## RABIF – Uncharacterized protein, Gallus gallus

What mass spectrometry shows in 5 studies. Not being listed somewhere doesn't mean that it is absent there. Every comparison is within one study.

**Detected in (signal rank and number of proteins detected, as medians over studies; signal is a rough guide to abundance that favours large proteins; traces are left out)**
brain [no. 1200 of 6300 (1 study)]
chondrogenic micromass culture [no. 1300 of 5900 (1 study)]
midbrain [no. 1300 of 5800 (1 study)]
DT40 cells [no. 3100 of 5100 (2 studies, 2700 to 3500)]

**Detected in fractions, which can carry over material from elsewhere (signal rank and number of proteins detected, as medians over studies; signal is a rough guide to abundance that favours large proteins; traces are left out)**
DT40 cells, chromatin [no. 1600 of 5700 (1 study)]

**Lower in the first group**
day 15 vs day 1 of chondrogenic culture, in chondrogenic micromass cultures from chicken embryonic limb bud chondroprogenitor cells: 1.7x (n=3)